Tb927.1.2390 (beta tubulin), Trypanosoma brucei

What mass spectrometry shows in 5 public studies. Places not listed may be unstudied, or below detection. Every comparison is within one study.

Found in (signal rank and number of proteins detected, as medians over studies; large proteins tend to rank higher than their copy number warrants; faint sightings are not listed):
cultured cells  rank 1 of 3600 (3 studies, 1 to 2)
bloodstream form  rank 2 of 3900 (1 study)

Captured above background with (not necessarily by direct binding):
CMGC kinase-TurboID vs parental cells without TurboID, in streptavidin pull-downs from procyclic Trypanosoma brucei cells: quantified only in CMGC kinase bait (n=3)